== Pseudomonas aeruginosa recF (DNA replication and repair protein RecF) ==

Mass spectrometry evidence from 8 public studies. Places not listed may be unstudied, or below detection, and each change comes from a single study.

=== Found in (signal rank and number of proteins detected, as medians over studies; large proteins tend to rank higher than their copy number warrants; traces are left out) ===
- cultured cells (Pseudomonas aeruginosa with Pseudomonas phage phiKZ)	rank 1700 of 3300 (1 study)
- cultured cells (Pseudomonas aeruginosa with Pseudomonas phage WCHPA-P1)	rank 1800 of 3400 (1 study)
- cultured cells	rank 1700 of 2800 (5 studies, 1600 to 2400)

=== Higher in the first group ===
- Pseudomonas aeruginosa UCBPP-PA14 cells in MOPS minimal medium; nutrient-replete growth vs 48 h nitrogen starvation: 4.6× (n=4)
- Pseudomonas aeruginosa PA14 liquid cultures; 3 h vs 1 h of growth: 1.5× (n=4)

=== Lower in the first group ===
- Pseudomonas aeruginosa clinical isolate LESB58 grown in cation-adjusted Mueller-Hinton broth; piperacillin (4 h) vs untreated 4 h control: 1.6× (n=4)